## Tph1, Tryptophan 5-hydroxylase 1, Mus musculus

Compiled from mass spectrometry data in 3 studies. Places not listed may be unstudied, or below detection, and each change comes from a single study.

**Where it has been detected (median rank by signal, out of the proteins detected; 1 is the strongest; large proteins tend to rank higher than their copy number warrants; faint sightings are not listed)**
* mast cells; no. 1500 of 6600 (1 study)
* cortical GFP-negative cells; no. 1500 of 3200 (1 study)

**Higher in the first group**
* IgE and IL-33 vs untreated — cultured primary mouse mast cells — 1.9× (n=4)
* IL-4 and IL-33 vs untreated — cultured primary mouse mast cells — 2.2× (n=4)
* IgE, IL-4 and IL-33 vs untreated — cultured primary mouse mast cells — 2.5× (n=4)

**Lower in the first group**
* Slc6a6 (TauT) knockout vs wild type — Lin-negative leukemia stem cells sorted from spleens of leukemic mice — 6.6× (n=5)